## chloride intracellular channel protein 4 (XP_020951248.1), Sus scrofa

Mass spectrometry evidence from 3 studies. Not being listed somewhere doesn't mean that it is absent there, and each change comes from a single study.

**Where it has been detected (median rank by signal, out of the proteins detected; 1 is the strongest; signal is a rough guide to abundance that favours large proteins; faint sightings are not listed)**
  muscle satellite cells | #66 of 2700 (1 study)
  heart | #510 of 1300 (2 studies, 390 to 620)
  skeletal muscle (upper arm) | #740 of 1600 (1 study)
  skeletal muscle (thigh) | #820 of 1700 (1 study)
  skeletal muscle | #880 of 1800 (2 studies, 850 to 900)

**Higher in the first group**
  DMD exon 52 deletion vs wild type, younger than 1 week, in skeletal muscle of domestic pigs: 2.1x (n=4)